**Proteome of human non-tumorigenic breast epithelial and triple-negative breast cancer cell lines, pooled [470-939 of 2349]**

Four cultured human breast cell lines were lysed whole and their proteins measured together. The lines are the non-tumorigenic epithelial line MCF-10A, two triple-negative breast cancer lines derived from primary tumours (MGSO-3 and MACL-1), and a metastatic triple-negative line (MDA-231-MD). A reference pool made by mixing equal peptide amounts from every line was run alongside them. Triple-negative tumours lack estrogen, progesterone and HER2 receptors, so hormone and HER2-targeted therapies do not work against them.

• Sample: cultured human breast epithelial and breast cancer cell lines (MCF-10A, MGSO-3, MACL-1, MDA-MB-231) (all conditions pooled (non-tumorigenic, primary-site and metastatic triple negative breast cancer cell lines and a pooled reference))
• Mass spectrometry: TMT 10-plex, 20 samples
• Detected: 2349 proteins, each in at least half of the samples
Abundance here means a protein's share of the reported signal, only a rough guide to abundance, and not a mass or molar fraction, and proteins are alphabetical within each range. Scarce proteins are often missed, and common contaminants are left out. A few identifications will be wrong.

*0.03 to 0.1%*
Gene name,Protein id,Protein
ABCF2,Q9UG63,ATP-binding cassette sub-family F member 2
ACAT1,P24752,"Acetyl-CoA acetyltransferase, mitochondrial"
ACTR1A,P61163,Alpha-centractin
ACTR2,P61160,Actin-related protein 2
ACTR3,P61158,Actin-related protein 3
AFG3L2,Q9Y4W6,Mitochondrial inner membrane m-AAA protease component AFG3L2
AHNAK2,Q8IVF2,Protein AHNAK2
AIMP1,Q12904,Aminoacyl tRNA synthase complex-interacting multifunctional protein 1
AK3,Q9UIJ7,"GTP:AMP phosphotransferase AK3, mitochondrial"
AKR1B1,P15121,Aldo-keto reductase family 1 member B1
AP2M1,Q96CW1,AP-2 complex subunit mu
API5,Q9BZZ5,Apoptosis inhibitor 5
ARCN1,P48444,Coatomer subunit delta
ARHGDIB,P52566,Rho GDP-dissociation inhibitor 2
ARPC1B,O15143,Actin-related protein 2/3 complex subunit 1B
ARPC2,O15144,Actin-related protein 2/3 complex subunit 2
ARPC5,O15511,Actin-related protein 2/3 complex subunit 5
ASPH,Q12797,Aspartyl/asparaginyl beta-hydroxylase
ATAD3A,Q9NVI7,ATPase family AAA domain-containing protein 3A
ATIC,P31939,Bifunctional purine biosynthesis protein ATIC
ATP2B1,P20020,Plasma membrane calcium-transporting ATPase 1
ATP5PD,O75947,"ATP synthase peripheral stalk subunit d, mitochondrial"
ATP6V1B2,P21281,"V-type proton ATPase subunit B, brain isoform"
BASP1,P80723,Brain acid soluble protein 1
BCLAF1,Q9NYF8,Bcl-2-associated transcription factor 1
BMS1,Q14692,Ribosome biogenesis protein BMS1 homolog
BTF3,P20290,Transcription factor BTF3
BZW1,Q7L1Q6,eIF5-mimic protein 2
CAPZB,P47756,F-actin-capping protein subunit beta
CBX5,P45973,Chromobox protein homolog 5
CDK1,P06493,Cyclin-dependent kinase 1
CHD4,Q14839,Chromodomain-helicase-DNA-binding protein 4
CHMP4B,Q9H444,Charged multivesicular body protein 4b
CKAP5,Q14008,Cytoskeleton-associated protein 5
CLINT1,Q14677,Clathrin interactor 1
CLPP,Q16740,"ATP-dependent Clp protease proteolytic subunit, mitochondrial"
CLTA,P09496,Clathrin light chain A
CNN2,Q99439,Calponin-2
COPB1,P53618,Coatomer subunit beta
COPG1,Q9Y678,Coatomer subunit gamma-1
COPZ1,P61923,Coatomer subunit zeta-1
CORO1C,Q9ULV4,Coronin-1C
COX4I1,P13073,"Cytochrome c oxidase subunit 4 isoform 1, mitochondrial"
COX6B1,P14854,Cytochrome c oxidase subunit 6B1
CPSF6,Q16630,Cleavage and polyadenylation specificity factor subunit 6
CSDE1,O75534,Cold shock domain-containing protein E1
CSE1L,P55060,Exportin-2
CSNK2A1/CSNK2A3,P68400,Casein kinase II subunit alpha
CTBP2,P56545,C-terminal-binding protein 2
CTNNB1,P35222,Catenin beta-1
CTNND1,O60716,Catenin delta-1
CYB5R3,P00387,NADH-cytochrome b5 reductase 3
DAZAP1,Q96EP5,DAZ-associated protein 1
DCTN2,Q13561,Dynactin subunit 2
DDX19A/DDX19B,Q9NUU7,ATP-dependent RNA helicase DDX19A
DDX23,Q9BUQ8,Probable ATP-dependent RNA helicase DDX23
DDX27,Q96GQ7,Probable ATP-dependent RNA helicase DDX27
DNAJA2,O60884,DnaJ homolog subfamily A member 2
DPYSL2,Q16555,Dihydropyrimidinase-related protein 2
DSG2,Q14126,Desmoglein-2
DYSF,O75923,Dysferlin
EBNA1BP2,Q99848,Probable rRNA-processing protein EBP2
ECHS1,P30084,"Enoyl-CoA hydratase, mitochondrial"
EEA1,Q15075,Early endosome antigen 1
EHD1,Q9H4M9,EH domain-containing protein 1
EIF1AX/EIF1AY,P47813,"Eukaryotic translation initiation factor 1A, X-chromosomal"
EIF3F,O00303,Eukaryotic translation initiation factor 3 subunit F
EIF3G,O75821,Eukaryotic translation initiation factor 3 subunit G
EIF3I,Q13347,Eukaryotic translation initiation factor 3 subunit I
EIF4H,Q15056,Eukaryotic translation initiation factor 4H
EIF5,P55010,Eukaryotic translation initiation factor 5
ENO3,P13929,Beta-enolase
EPPK1,P58107,Epiplakin
ERLIN2,O94905,Erlin-2
ERP29,P30040,Endoplasmic reticulum resident protein 29
ERP44,Q9BS26,Endoplasmic reticulum resident protein 44
ESYT1,Q9BSJ8,Extended synaptotagmin-1
ETFB,P38117,Electron transfer flavoprotein subunit beta
FARSA,Q9Y285,Phenylalanine--tRNA ligase alpha subunit
FBL,P22087,rRNA 2'-O-methyltransferase fibrillarin
FKBP1A,P62942,Peptidyl-prolyl cis-trans isomerase FKBP1A
FKBP4,Q02790,Peptidyl-prolyl cis-trans isomerase FKBP4
FTSJ3,Q8IY81,pre-rRNA 2'-O-ribose RNA methyltransferase FTSJ3
FXR1,P51114,RNA-binding protein FXR1
GARS1,P41250,Glycine--tRNA ligase
GNAI2,P04899,Guanine nucleotide-binding protein G(i) subunit alpha-2
GNAS,P63092,Guanine nucleotide-binding protein G(s) subunit alpha isoforms short
GNB2/GNB4,P62879,Guanine nucleotide-binding protein G(I)/G(S)/G(T) subunit beta-2
GNS,P15586,N-acetylglucosamine-6-sulfatase
GSPT1,P15170,Eukaryotic peptide chain release factor GTP-binding subunit ERF3A
GSTP1,P09211,Glutathione S-transferase P
GTF2I,P78347,General transcription factor II-I
H1-4/H1-3,P10412,Histone H1.4
H2AZ2/H2AZ1,Q71UI9,Histone H2A.V
HARS1,P12081,"Histidine--tRNA ligase, cytoplasmic"
HCFC1,P51610,Host cell factor 1
HMGA1,P17096,High mobility group protein HMG-I/HMG-Y
HMOX2,P30519,Heme oxygenase 2
HNRNPDL,O14979,Heterogeneous nuclear ribonucleoprotein D-like
HNRNPUL1,Q9BUJ2,Heterogeneous nuclear ribonucleoprotein U-like protein 1
HP1BP3,Q5SSJ5,Heterochromatin protein 1-binding protein 3
HSD17B10,Q99714,3-hydroxyacyl-CoA dehydrogenase type-2
IARS2,Q9NSE4,"Isoleucine--tRNA ligase, mitochondrial"
IDH1,O75874,Isocitrate dehydrogenase [NADP] cytoplasmic
IGF2BP3,O00425,Insulin-like growth factor 2 mRNA-binding protein 3
ITGA2,P17301,Integrin alpha-2
KARS1,Q15046,Lysine--tRNA ligase
KLC1,Q07866,Kinesin light chain 1
KPNA3,O00505,Importin subunit alpha-4
LAP3,P28838,Cytosol aminopeptidase
LARP1,Q6PKG0,La-related protein 1
LARS1,Q9P2J5,"Leucine--tRNA ligase, cytoplasmic"
LMO7,Q8WWI1,LIM domain only protein 7
LRPAP1,P30533,Alpha-2-macroglobulin receptor-associated protein
LRRC59,Q96AG4,Leucine-rich repeat-containing protein 59
MACROH2A1,O75367,Core histone macro-H2A.1
MAGOH/MAGOHB,P61326,Protein mago nashi homolog
MARCKS,P29966,Myristoylated alanine-rich C-kinase substrate
MCM6,Q14566,DNA replication licensing factor MCM6
MCM7,P33993,DNA replication licensing factor MCM7
MDH1,P40925,"Malate dehydrogenase, cytoplasmic"
ME2,P23368,"NAD-dependent malic enzyme, mitochondrial"
MKI67,P46013,Proliferation marker protein Ki-67
MPRIP,Q6WCQ1,Myosin phosphatase Rho-interacting protein
MRPL49,Q13405,Large ribosomal subunit protein mL49
MRRF,Q96E11,"Ribosome-recycling factor, mitochondrial"
MTDH,Q86UE4,Protein LYRIC
MTREX,P42285,Exosome RNA helicase MTR4
MYO1B,O43795,Unconventional myosin-Ib
MYO1C,O00159,Unconventional myosin-Ic
NAA15,Q9BXJ9,"N-alpha-acetyltransferase 15, NatA auxiliary subunit"
NASP,P49321,Nuclear autoantigenic sperm protein
NAT10,Q9H0A0,RNA cytidine acetyltransferase
NNT,Q13423,"NAD(P) transhydrogenase, mitochondrial"
NOMO2/NOMO1/NOMO3,Q5JPE7,BOS complex subunit NOMO2
NOP2,P46087,28S rRNA (cytosine(4447)-C(5))-methyltransferase
NOP58,Q9Y2X3,Nucleolar protein 58
NPEPPS/NPEPPSL1,P55786,Puromycin-sensitive aminopeptidase
NSFL1C,Q9UNZ2,NSFL1 cofactor p47
NUCB1,Q02818,Nucleobindin-1
NUDT21,O43809,Cleavage and polyadenylation specificity factor subunit 5
NUP93,Q8N1F7,Nuclear pore complex protein Nup93
P4HA1,P13674,Prolyl 4-hydroxylase subunit alpha-1
P4HA2,O15460,Prolyl 4-hydroxylase subunit alpha-2
PACSIN2,Q9UNF0,Protein kinase C and casein kinase substrate in neurons protein 2
PAICS,P22234,Bifunctional phosphoribosylaminoimidazole carboxylase/phosphoribosylaminoimidazole succinocarboxamide synthetase
PAK2,Q13177,Serine/threonine-protein kinase PAK 2
PARK7,Q99497,Parkinson disease protein 7
PDLIM7,Q9NR12,PDZ and LIM domain protein 7
PEBP1,P30086,Phosphatidylethanolamine-binding protein 1
PGD,P52209,"6-phosphogluconate dehydrogenase, decarboxylating"
PGRMC1,O00264,Membrane-associated progesterone receptor component 1
PHGDH,O43175,D-3-phosphoglycerate dehydrogenase
PITRM1,Q5JRX3,"Presequence protease, mitochondrial"
PLIN3,O60664,Perilipin-3
PLXNB2,O15031,Plexin-B2
PNPT1,Q8TCS8,"Polyribonucleotide nucleotidyltransferase 1, mitochondrial"
PPA1,Q15181,Inorganic pyrophosphatase
PPIF,P30405,"Peptidyl-prolyl cis-trans isomerase F, mitochondrial"
PPM1G,O15355,Protein phosphatase 1G
PPP1CA,P62136,Serine/threonine-protein phosphatase PP1-alpha catalytic subunit
PRDX2,P32119,Peroxiredoxin-2
PRDX3,P30048,"Thioredoxin-dependent peroxide reductase, mitochondrial"
PRKAR2A,P13861,cAMP-dependent protein kinase type II-alpha regulatory subunit
PRPF6,O94906,Pre-mRNA-processing factor 6
PSMA4,P25789,Proteasome subunit alpha type-4
PSMB5,P28074,Proteasome subunit beta type-5
PSMB6,P28072,Proteasome subunit beta type-6
PSMD1,Q99460,26S proteasome non-ATPase regulatory subunit 1
PSMD11,O00231,26S proteasome non-ATPase regulatory subunit 11
PSMD12,O00232,26S proteasome non-ATPase regulatory subunit 12
PSMD13,Q9UNM6,26S proteasome non-ATPase regulatory subunit 13
PSMD4/PIPSL,P55036,26S proteasome non-ATPase regulatory subunit 4
PSMD6,Q15008,26S proteasome non-ATPase regulatory subunit 6
PSME1,Q06323,Proteasome activator complex subunit 1
PSME3,P61289,Proteasome activator complex subunit 3
RAB10,P61026,Ras-related protein Rab-10
RAB18,Q9NP72,Ras-related protein Rab-18
RAB1B,Q9H0U4,Ras-related protein Rab-1B
RANBP1,P43487,Ran-specific GTPase-activating protein
RANBP2,P49792,E3 SUMO-protein ligase RanBP2
RAP1B/RAP1A/RAP1BL,P61224,Ras-related protein Rap-1b
RBM15,Q96T37,RNA-binding protein 15
RBM17,Q96I25,Splicing factor 45
RBM25,P49756,RNA-binding protein 25
RCC1,P18754,Regulator of chromosome condensation
RCN2,Q14257,Reticulocalbin-2
RHOA,P61586,Transforming protein RhoA
RNPS1,Q15287,RNA-binding protein with serine-rich domain 1
RPL18A,Q02543,Large ribosomal subunit protein eL20
RPL22,P35268,Large ribosomal subunit protein eL22
RPL27A,P46776,Large ribosomal subunit protein uL15
RPL32,P62910,Large ribosomal subunit protein eL32
RPL36,Q9Y3U8,Large ribosomal subunit protein eL36
RPL37,P61927,Large ribosomal subunit protein eL37
RPL37A,P61513,Large ribosomal subunit protein eL43
RPL38,P63173,Large ribosomal subunit protein eL38
RPLP1,P05386,Large ribosomal subunit protein P1
RPN2,P04844,Dolichyl-diphosphooligosaccharide--protein glycosyltransferase subunit 2
RPS17,P08708,Small ribosomal subunit protein eS17
RPS21,P63220,Small ribosomal subunit protein eS21
RPS26/RPS26P11,P62854,Small ribosomal subunit protein eS26
RPS27L,Q71UM5,Ribosomal protein eS27-like
RPS28,P62857,Small ribosomal subunit protein eS28
SACM1L,Q9NTJ5,Phosphatidylinositol-3-phosphatase SAC1
SAP18,O00422,Histone deacetylase complex subunit SAP18
SARNP,P82979,SAP domain-containing ribonucleoprotein
SART1,O43290,U4/U6.U5 tri-snRNP-associated protein 1
SDHB,P21912,"Succinate dehydrogenase [ubiquinone] iron-sulfur subunit, mitochondrial"
SEC22B,O75396,Vesicle-trafficking protein SEC22b
SEC61B,P60468,Protein transport protein Sec61 subunit beta
SF1,Q15637,Splicing factor 1
SF3A3,Q12874,Splicing factor 3A subunit 3
SFN,P31947,14-3-3 protein sigma
SH3BGRL3,Q9H299,SH3 domain-binding glutamic acid-rich-like protein 3
SLC25A1,P53007,"Tricarboxylate transport protein, mitochondrial"
SMC4,Q9NTJ3,Structural maintenance of chromosomes protein 4
SNRPA1,P09661,U2 small nuclear ribonucleoprotein A'
SNRPB/SNRPN,P14678,Small nuclear ribonucleoprotein-associated proteins B and B'
SNRPG/SNRPGP15,P62308,Small nuclear ribonucleoprotein G
SNW1,Q13573,SNW domain-containing protein 1
SON,P18583,Protein SON
SRP68,Q9UHB9,Signal recognition particle subunit SRP68
SRSF2,Q01130,Serine/arginine-rich splicing factor 2
SRSF5,Q13243,Serine/arginine-rich splicing factor 5
SRSF9,Q13242,Serine/arginine-rich splicing factor 9
SSBP1,Q04837,"Single-stranded DNA-binding protein, mitochondrial"
STAU1,O95793,Double-stranded RNA-binding protein Staufen homolog 1
STT3B,Q8TCJ2,Dolichyl-diphosphooligosaccharide--protein glycosyltransferase subunit STT3B
SUCLG1,P53597,"Succinate--CoA ligase [ADP/GDP-forming] subunit alpha, mitochondrial"
SURF4,O15260,Surfeit locus protein 4
TALDO1,P37837,Transaldolase
TCERG1,O14776,Transcription elongation regulator 1
TCOF1,Q13428,Treacle protein
TIAL1,Q01085,Nucleolysin TIAR
TJP1,Q07157,Tight junction protein 1
TMED2,Q15363,Transmembrane emp24 domain-containing protein 2
TMED4,Q7Z7H5,Transmembrane emp24 domain-containing protein 4
TMEM43,Q9BTV4,Transmembrane protein 43
TMSB10,P63313,Thymosin beta-10
TPD52,P55327,Tumor protein D52
TRAP1,Q12931,"Heat shock protein 75 kDa, mitochondrial"
TXLNA,P40222,Alpha-taxilin
TXN,P10599,Thioredoxin
TXNDC5,Q8NBS9,Thioredoxin domain-containing protein 5
TXNL1,O43396,Thioredoxin-like protein 1
TXNRD1,Q16881,"Thioredoxin reductase 1, cytoplasmic"
U2AF1,Q01081,Splicing factor U2AF 35 kDa subunit
U2AF2,P26368,Splicing factor U2AF 65 kDa subunit
UGDH,O60701,UDP-glucose 6-dehydrogenase
UGGT1,Q9NYU2,UDP-glucose:glycoprotein glucosyltransferase 1
UPF1,Q92900,Regulator of nonsense transcripts 1
UQCRC2,P22695,"Cytochrome b-c1 complex subunit 2, mitochondrial"
USP14,P54578,Ubiquitin carboxyl-terminal hydrolase 14
USP5,P45974,Ubiquitin carboxyl-terminal hydrolase 5
USP7,Q93009,Ubiquitin carboxyl-terminal hydrolase 7
VARS1,P26640,Valine--tRNA ligase
VAT1,Q99536,Synaptic vesicle membrane protein VAT-1 homolog
XPO1,O14980,Exportin-1
YARS1,P54577,"Tyrosine--tRNA ligase, cytoplasmic"
YTHDF3,Q7Z739,YTH domain-containing family protein 3
YWHAB,P31946,14-3-3 protein beta/alpha
YWHAQ,P27348,14-3-3 protein theta
ZMPSTE24,O75844,CAAX prenyl protease 1 homolog

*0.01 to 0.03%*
Gene name,Accession,Protein
ABCD3,P28288,ATP-binding cassette sub-family D member 3
ACAD9,Q9H845,"Complex I assembly factor ACAD9, mitochondrial"
ACADVL,P49748,"Very long-chain specific acyl-CoA dehydrogenase, mitochondrial"
ADAR,P55265,Double-stranded RNA-specific adenosine deaminase
ADH5,P11766,Alcohol dehydrogenase class-3
ADRM1,Q16186,Proteasomal ubiquitin receptor ADRM1
ADSS2,P30520,Adenylosuccinate synthetase isozyme 2
AHSA1,O95433,Activator of 90 kDa heat shock protein ATPase homolog 1
AIFM1,O95831,"Apoptosis-inducing factor 1, mitochondrial"
ALDH18A1,P54886,Delta-1-pyrroline-5-carboxylate synthase
ALDOC,P09972,Fructose-bisphosphate aldolase C
ANP32A,P39687,Acidic leucine-rich nuclear phosphoprotein 32 family member A
ANXA11,P50995,Annexin A11
ANXA4,P09525,Annexin A4
ANXA7,P20073,Annexin A7
AP1B1,Q10567,AP-1 complex subunit beta-1
APEX1,P27695,DNA repair nuclease/redox regulator APEX1
APMAP,Q9HDC9,Adipocyte plasma membrane-associated protein
ARGLU1,Q9NWB6,Arginine and glutamate-rich protein 1
ARL8B/ARL8A,Q9NVJ2,ADP-ribosylation factor-like protein 8B
ARPC3,O15145,Actin-related protein 2/3 complex subunit 3
ARPC4,P59998,Actin-related protein 2/3 complex subunit 4
ATL3,Q6DD88,Atlastin-3
ATP1B1,P05026,Sodium/potassium-transporting ATPase subunit beta-1
ATP1B3,P54709,Sodium/potassium-transporting ATPase subunit beta-3
ATP5PB,P24539,"ATP synthase peripheral stalk subunit b, mitochondrial"
ATP6V0D1,P61421,V-type proton ATPase subunit d 1
ATP6V1E1,P36543,V-type proton ATPase subunit E 1
BANF1,O75531,Barrier-to-autointegration factor
BCAS2,O75934,Pre-mRNA-splicing factor SPF27
BOLA2,Q9H3K6,BolA-like protein 2
CACYBP,Q9HB71,Calcyclin-binding protein
CALD1,Q05682,Caldesmon
CAPNS1,P04632,Calpain small subunit 1
CAST,P20810,Calpastatin
CAT,P04040,Catalase
CCAR1,Q8IX12,Cell division cycle and apoptosis regulator protein 1
CCAR2,Q8N163,Cell cycle and apoptosis regulator protein 2
CDC37,Q16543,Hsp90 co-chaperone Cdc37
CHMP2B,Q9UQN3,Charged multivesicular body protein 2b
CHTOP,Q9Y3Y2,Chromatin target of PRMT1 protein
CLPX,O76031,"ATP-dependent clpX-like chaperone, mitochondrial"
CLTB,P09497,Clathrin light chain B
CNPY2,Q9Y2B0,Protein canopy homolog 2
COPS4,Q9BT78,COP9 signalosome complex subunit 4
COTL1,Q14019,Coactosin-like protein
COX5B,P10606,"Cytochrome c oxidase subunit 5B, mitochondrial"
CPD,O75976,Carboxypeptidase D
CPSF7,Q8N684,Cleavage and polyadenylation specificity factor subunit 7
DBN1,Q16643,Drebrin
DDX42,Q86XP3,ATP-dependent RNA helicase DDX42
DDX54,Q8TDD1,ATP-dependent RNA helicase DDX54
DECR1,Q16698,"2,4-dienoyl-CoA reductase [(3E)-enoyl-CoA-producing], mitochondrial"
DHX30,Q7L2E3,ATP-dependent RNA helicase DHX30
DNAJB1,P25685,DnaJ homolog subfamily B member 1
DNAJB11,Q9UBS4,DnaJ homolog subfamily B member 11
DNM1L,O00429,Dynamin-1-like protein
DUT,P33316,"Deoxyuridine 5'-triphosphate nucleotidohydrolase, mitochondrial"
EFHD2,Q96C19,EF-hand domain-containing protein D2
EGFR,P00533,Epidermal growth factor receptor
EIF3J,O75822,Eukaryotic translation initiation factor 3 subunit J
EIF3K,Q9UBQ5,Eukaryotic translation initiation factor 3 subunit K
EIF5B,O60841,Eukaryotic translation initiation factor 5B
EIF6,P56537,Eukaryotic translation initiation factor 6
ELOB,Q15370,Elongin-B
EMD,P50402,Emerin
EPB41L2,O43491,Band 4.1-like protein 2
ERO1A,Q96HE7,ERO1-like protein alpha
ETF1,P62495,Eukaryotic peptide chain release factor subunit 1
FAU,P62861,Ubiquitin-like FUBI-ribosomal protein eS30 fusion protein
FKBP3,Q00688,Peptidyl-prolyl cis-trans isomerase FKBP3
FKBP8,Q14318,Peptidyl-prolyl cis-trans isomerase FKBP8
FLOT1,O75955,Flotillin-1
FLOT2,Q14254,Flotillin-2
FUBP3,Q96I24,Far upstream element-binding protein 3
G3BP2,Q9UN86,Ras GTPase-activating protein-binding protein 2
GALNT2,Q10471,Polypeptide N-acetylgalactosaminyltransferase 2
GART,P22102,Trifunctional purine biosynthetic protein adenosine-3
GIGYF2,Q6Y7W6,GRB10-interacting GYF protein 2
GLOD4,Q9HC38,Glyoxalase domain-containing protein 4
GMFB,P60983,Glia maturation factor beta
GPI,P06744,Glucose-6-phosphate isomerase
GRPEL1,Q9HAV7,"GrpE protein homolog 1, mitochondrial"
GSN,P06396,Gelsolin
GSS,P48637,Glutathione synthetase
GTPBP4,Q9BZE4,GTP-binding protein 4
HDAC1,Q13547,Histone deacetylase 1
HM13,Q8TCT9,Signal peptide peptidase
HMGN1,P05114,Non-histone chromosomal protein HMG-14
HMGN2,P05204,Non-histone chromosomal protein HMG-17
HNRNPH2,P55795,Heterogeneous nuclear ribonucleoprotein H2
HNRNPLL,Q8WVV9,Heterogeneous nuclear ribonucleoprotein L-like
HTRA2,O43464,"Serine protease HTRA2, mitochondrial"
HUWE1,Q7Z6Z7,E3 ubiquitin-protein ligase HUWE1
IARS1,P41252,"Isoleucine--tRNA ligase, cytoplasmic"
JUND,P17535,Transcription factor JunD
KIF23,Q02241,Kinesin-like protein KIF23
LMAN1,P49257,Protein ERGIC-53
LRRFIP1,Q32MZ4,Leucine-rich repeat flightless-interacting protein 1
LYAR,Q9NX58,Cell growth-regulating nucleolar protein
MAGT1,Q9H0U3,Dolichyl-diphosphooligosaccharide--protein glycosyltransferase subunit MAGT1
MAIP1,Q8WWC4,"m-AAA protease-interacting protein 1, mitochondrial"
MAPRE1,Q15691,Microtubule-associated protein RP/EB family member 1
MCM2,P49736,DNA replication licensing factor MCM2
MCM5,P33992,DNA replication licensing factor MCM5
MESD,Q14696,LRP chaperone MESD
METAP2,P50579,Methionine aminopeptidase 2
MMP14,P50281,Matrix metalloproteinase-14
MMUT,P22033,"Methylmalonyl-CoA mutase, mitochondrial"
MYBBP1A,Q9BQG0,Myb-binding protein 1A
MYDGF,Q969H8,Myeloid-derived growth factor
MYEF2,Q9P2K5,Myelin expression factor 2
MYH10,P35580,Myosin-10
NAA10/NAA11,P41227,N-alpha-acetyltransferase 10
NCAM1,P13591,Neural cell adhesion molecule 1
NCSTN,Q92542,Nicastrin
NENF,Q9UMX5,Neudesin
NIBAN2,Q96TA1,Protein Niban 2
NMT1,P30419,Glycylpeptide N-tetradecanoyltransferase 1
NPC2,P61916,NPC intracellular cholesterol transporter 2
NSF,P46459,Vesicle-fusing ATPase
NSUN2,Q08J23,RNA cytosine C(5)-methyltransferase NSUN2
NT5E,P21589,5'-nucleotidase
NUCKS1,Q9H1E3,Nuclear ubiquitous casein and cyclin-dependent kinase substrate 1
NUFIP2,Q7Z417,FMR1-interacting protein NUFIP2
NUP155,O75694,Nuclear pore complex protein Nup155
NUP98,P52948,Nuclear pore complex protein Nup98-Nup96
OGDH,Q02218,2-oxoglutarate dehydrogenase complex component E1
OLA1,Q9NTK5,Obg-like ATPase 1
OXCT1,P55809,"Succinyl-CoA:3-ketoacid coenzyme A transferase 1, mitochondrial"
PABPN1,Q86U42,Polyadenylate-binding protein 2
PCK2,Q16822,"Phosphoenolpyruvate carboxykinase [GTP], mitochondrial"
PDAP1,Q13442,28 kDa heat- and acid-stable phosphoprotein
PDLIM1,O00151,PDZ and LIM domain protein 1
PFDN2,Q9UHV9,Prefoldin subunit 2
PFDN5,Q99471,Prefoldin subunit 5
PFDN6,O15212,Prefoldin subunit 6
PFKP,Q01813,"ATP-dependent 6-phosphofructokinase, platelet type"
PGAM5,Q96HS1,"Serine/threonine-protein phosphatase PGAM5, mitochondrial"
PMPCB,O75439,Mitochondrial-processing peptidase subunit beta
PPID,Q08752,Peptidyl-prolyl cis-trans isomerase D
PRDX4,Q13162,Peroxiredoxin-4
PRDX5,P30044,"Peroxiredoxin-5, mitochondrial"
PRKAR1A,P10644,cAMP-dependent protein kinase type I-alpha regulatory subunit
PRMT1,Q99873,Protein arginine N-methyltransferase 1
PRRC2C,Q9Y520,Protein PRRC2C
PSMA6,P60900,Proteasome subunit alpha type-6
PSMB3,P49720,Proteasome subunit beta type-3
PSMB7,Q99436,Proteasome subunit beta type-7
PTGES3,Q15185,Prostaglandin E synthase 3
PYGB,P11216,"Glycogen phosphorylase, brain form"
QARS1,P47897,Glutamine--tRNA ligase
RAB35,Q15286,Ras-related protein Rab-35
RAC1/RAC2,P63000,Ras-related C3 botulinum toxin substrate 1
RANGAP1,P46060,Ran GTPase-activating protein 1
RDX,P35241,Radixin
RPA1,P27694,Replication protein A 70 kDa DNA-binding subunit
RPL14,P50914,Large ribosomal subunit protein eL14
RPL29,P47914,Large ribosomal subunit protein eL29
RPL36A,P83881,Large ribosomal subunit protein eL42
RPS15,P62841,Small ribosomal subunit protein uS19
RPS20,P60866,Small ribosomal subunit protein uS10
RRAS2,P62070,Ras-related protein R-Ras2
RRP9,O43818,U3 small nucleolar RNA-interacting protein 2
RRS1,Q15050,Ribosome biogenesis regulatory protein homolog
RSL1D1,O76021,Ribosomal L1 domain-containing protein 1
S100A6,P06703,Protein S100-A6
SARDH,Q9UL12,"Sarcosine dehydrogenase, mitochondrial"
SCFD1,Q8WVM8,Sec1 family domain-containing protein 1
SEPTIN11/SEPTIN6,Q9NVA2,Septin-11
SF3B6,Q9Y3B4,Splicing factor 3B subunit 6
SFXN1,Q9H9B4,Sideroflexin-1
SFXN3,Q9BWM7,Sideroflexin-3
SH3GL1,Q99961,Endophilin-A2
SLC1A5,Q15758,Neutral amino acid transporter B(0)
SMARCA4,P51532,SWI/SNF-related matrix-associated actin-dependent regulator of chromatin subfamily A member 4
SMU1,Q2TAY7,WD40 repeat-containing protein SMU1
SNRNP40,Q96DI7,U5 small nuclear ribonucleoprotein 40 kDa protein
SNRPD1,P62314,Small nuclear ribonucleoprotein Sm D1
SNU13,P55769,NHP2-like protein 1
SNX2,O60749,Sorting nexin-2
SPCS3,P61009,Signal peptidase complex subunit 3
SQOR,Q9Y6N5,"Sulfide:quinone oxidoreductase, mitochondrial"
SRP14,P37108,Signal recognition particle 14 kDa protein
SRP72,O76094,Signal recognition particle subunit SRP72
SRPRA,P08240,Signal recognition particle receptor subunit alpha
SRRM1,Q8IYB3,Serine/arginine repetitive matrix protein 1
SSR1,P43307,Translocon-associated protein subunit alpha
SSR4,P51571,Translocon-associated protein subunit delta
SUCLA2,Q9P2R7,"Succinate--CoA ligase [ADP-forming] subunit beta, mitochondrial"
TBCB,Q99426,Tubulin-folding cofactor B
TCEA1,P23193,Transcription elongation factor A protein 1
TMED9,Q9BVK6,Transmembrane emp24 domain-containing protein 9
TOMM40,O96008,Mitochondrial import receptor subunit TOM40 homolog
TOR1AIP1,Q5JTV8,Torsin-1A-interacting protein 1
U2SURP,O15042,U2 snRNP-associated SURP motif-containing protein
UBE2V2,Q15819,Ubiquitin-conjugating enzyme E2 variant 2
UBQLN1,Q9UMX0,Ubiquilin-1
UBTF,P17480,Nucleolar transcription factor 1
UQCRB,P14927,Cytochrome b-c1 complex subunit 7
USP39,Q53GS9,Ubiquitin carboxyl-terminal hydrolase 39
VASP,P50552,Vasodilator-stimulated phosphoprotein
VBP1,P61758,Prefoldin subunit 3
WBP11,Q9Y2W2,WW domain-binding protein 11
XRN2,Q9H0D6,5'-3' exoribonuclease 2
ZC3H14,Q6PJT7,Zinc finger CCCH domain-containing protein 14